Title: rpl5 Large ribosomal subunit protein uL5c in Phaeodactylum tricornutum

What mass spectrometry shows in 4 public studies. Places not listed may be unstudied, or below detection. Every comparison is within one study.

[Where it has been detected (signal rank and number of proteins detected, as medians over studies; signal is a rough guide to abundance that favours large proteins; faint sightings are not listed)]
cultured cells	rank 390 of 3100 (4 studies, 200 to 950)
cultured cells (Phaeodactylum tricornutum with Rhodophyticola sp.)	rank 910 of 4600 (1 study)
cultured cells (Phaeodactylum tricornutum with Marinobacter sp.)	rank 890 of 4300 (1 study)

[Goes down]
nitrogen starvation (no nitrate) vs nitrogen-rich medium, 7 days, in cultured Phaeodactylum tricornutum cells: 4.1x (n=3)